**Proximity interactors of FOXA1 in human LNCaP prostate cancer cells (BioID)**

FOXA1 is the pioneer transcription factor that opens chromatin for the androgen receptor in hormone-dependent prostate cancer. LNCaP is an androgen-responsive prostate adenocarcinoma line. A FOXA1-BioID fusion was expressed so that nearby proteins became biotinylated; these were captured on streptavidin and compared with a GFP-BioID control.

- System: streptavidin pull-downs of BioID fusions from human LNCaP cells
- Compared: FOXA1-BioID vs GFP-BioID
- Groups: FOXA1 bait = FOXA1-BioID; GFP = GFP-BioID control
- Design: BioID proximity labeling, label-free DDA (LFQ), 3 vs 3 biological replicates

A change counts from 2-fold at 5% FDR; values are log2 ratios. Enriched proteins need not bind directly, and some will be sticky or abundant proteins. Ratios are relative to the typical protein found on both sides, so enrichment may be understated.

Of 1784 proteins tested, 83 were enriched.

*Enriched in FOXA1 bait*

| symbol | accession | log2 ratio | consistent replicates | q |
| --- | --- | --- | --- | --- |
| FOXA1 | P55317 | +6.2 | 3/3 | 1e-05 |
| TFAP2C | Q92754 | +5.9 | 3/3 | 3e-05 |
| KMT2D | O14686 | +5.8 | 3/3 | 0.002 |
| ARID1B | Q8NFD5 | +5.8 | 3/3 | 9e-05 |
| PRR12 | Q9ULL5 | +5.6 | 3/3 | 0.0006 |
| BCOR | Q6W2J9 | +4.6 | 3/3 | 0.0003 |
| TCF20 | Q9UGU0 | +4.4 | 3/3 | 0.002 |
| NCOR1 | O75376 | +4.2 | 3/3 | 0.003 |
| ZBTB20 | Q9HC78 | +4.2 | 3/3 | 0.005 |
| PHF21A | Q96BD5 | +3.9 | 3/3 | 0.002 |
| GRHL1 | Q9NZI5 | +3.5 | 3/3 | 0.004 |
| ZNF384 | Q8TF68 | +3.4 | 3/3 | 0.0003 |
| TBX3 | O15119 | +3.4 | 3/3 | 0.002 |
| GATA2 | P23769 | +3.3 | 3/3 | 0.007 |
| ZNF217 | O75362 | +3.3 | 3/3 | 0.008 |
| ZHX2 | Q9Y6X8 | +3.3 | 3/3 | 0.02 |
| ZNF362 | Q5T0B9 | +3.2 | 3/3 | 0.009 |
| NCOR2 | Q9Y618 | +3.2 | 3/3 | 0.05 |
| CASZ1 | Q86V15 | +3.2 | 3/3 | 0.0007 |
| ARID1A | O14497 | +3.1 | 3/3 | 0.001 |
| SKI | P12755 | +2.9 | 3/3 | 0.003 |
| MIDEAS | Q6PJG2 | +2.8 | 3/3 | 0.004 |
| TLE3 | Q04726 | +2.7 | 3/3 | 0.001 |
| CIC | I3L2J0 | +2.6 | 3/3 | 0.004 |
| PIAS2 | O75928 | +2.6 | 3/3 | 0.007 |
| CUX1 | P39880 | +2.6 | 3/3 | 0.003 |
| DTYMK | P23919 | +2.4 | 3/3 | 0.03 |
| ZBTB9 | Q96C00 | +2.3 | 3/3 | 0.003 |
| PITX1 | P78337 | +2.3 | 3/3 | 0.005 |
| RREB1 | Q92766 | +2.3 | 3/3 | 0.004 |
| HIVEP1 | P15822 | +2.2 | 3/3 | 0.03 |
| MYBL2 | P10244 | +2.1 | 3/3 | 0.003 |
| TRPS1 | Q9UHF7 | +2.0 | 3/3 | 0.0004 |
| NFIB | O00712 | +2.0 | 3/3 | 0.008 |
| ATF7 | P17544 | +2.0 | 3/3 | 0.007 |
| GFM2 | Q969S9 | +1.9 | 3/3 | 0.03 |
| NFIX | Q14938 | +1.9 | 3/3 | 0.0006 |
| NR2C2 | P49116 | +1.9 | 3/3 | 0.02 |
| HOXB13 | Q92826 | +1.9 | 3/3 | 0.003 |
| ECI2 | O75521 | +1.8 | 3/3 | 0.01 |
| SOX2/SOX21/SOX1/… | P48431 | +1.8 | 3/3 | 0.02 |
| LIN54 | Q6MZP7 | +1.8 | 3/3 | 0.02 |
| BICRAL | Q6AI39 | +1.8 | 3/3 | 0.03 |
| KDM6A | O15550 | +1.8 | 3/3 | 0.01 |
| YARS2 | Q9Y2Z4 | +1.8 | 3/3 | 0.009 |
| DPF2 | Q92785 | +1.8 | 3/3 | 0.01 |
| OGT | O15294 | +1.8 | 3/3 | 0.03 |
| NFIA | Q12857 | +1.7 | 3/3 | 0.005 |
| NIPBL | Q6KC79 | +1.7 | 3/3 | 0.01 |
| CEBPB | P17676 | +1.7 | 3/3 | 0.02 |
| ZBTB33 | Q86T24 | +1.6 | 3/3 | 0.02 |
| GRHL2 | Q6ISB3 | +1.6 | 3/3 | 0.002 |
| SAP130 | Q9H0E3 | +1.6 | 3/3 | 0.01 |
| UBN2 | Q6ZU65 | +1.6 | 3/3 | 0.006 |
| SPOUT1 | Q5T280 | +1.5 | 3/3 | 0.01 |
| PYCR2 | Q96C36 | +1.5 | 3/3 | 0.02 |
| NTPCR | Q9BSD7 | +1.5 | 3/3 | 0.01 |
| ZFHX3 | Q15911 | +1.5 | 3/3 | 0.02 |
| WIZ | O95785 | +1.4 | 3/3 | 0.03 |
| NFIC | P08651 | +1.4 | 3/3 | 0.006 |
| PYCR1 | P32322 | +1.4 | 3/3 | 0.01 |
| SMARCE1 | Q969G3 | +1.3 | 3/3 | 0.01 |
| ALDH18A1 | P54886 | +1.2 | 3/3 | 0.004 |
| SMARCC2 | Q8TAQ2 | +1.2 | 3/3 | 0.02 |
| GATAD2A | Q86YP4 | +1.1 | 3/3 | 0.02 |
| VEZF1 | Q14119 | +1.1 | 3/3 | 0.04 |
| CTBP2 | P56545 | +1.1 | 3/3 | 0.03 |
| TFB2M | Q9H5Q4 | +1.1 | 3/3 | 0.05 |
| ZNF462 | Q96JM2 | +1.1 | 3/3 | 0.03 |
| RAI1 | Q7Z5J4 | +1.1 | 3/3 | 0.02 |

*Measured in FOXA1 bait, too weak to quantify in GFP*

| gene name | protein id | replicates detected |
| --- | --- | --- |
| FBRS | Q9HAH7 | 3/3 |
| SRSF10 | O75494 | 3/3 |
| EP300 | Q09472 | 3/3 |
| NCOA2 | Q15596 | 3/3 |
| MAML1 | Q92585 | 3/3 |
| MLH1 | P40692 | 3/3 |
| FOXP1 | Q9H334 | 3/3 |
| HOXC9/HOXB9/HOXD9 | P31274 | 3/3 |
| AHDC1 | Q5TGY3 | 3/3 |
| ZNF281 | Q9Y2X9 | 3/3 |
| GSE1 | Q14687 | 3/3 |
| ZKSCAN4 | Q969J2 | 3/3 |
| NACC1 | Q96RE7 | 3/3 |

FOXA1 itself shows the largest measured enrichment. It is joined by other transcription factors (TFAP2C, GRHL1, GATA2, TBX3, ZBTB20, FOXP1) and by chromatin coregulators such as KMT2D, ARID1A/ARID1B, NCOR1/NCOR2, EP300, NCOA2 and TLE3. Together these match FOXA1's role as a pioneer factor at enhancers shared with other lineage transcription factors.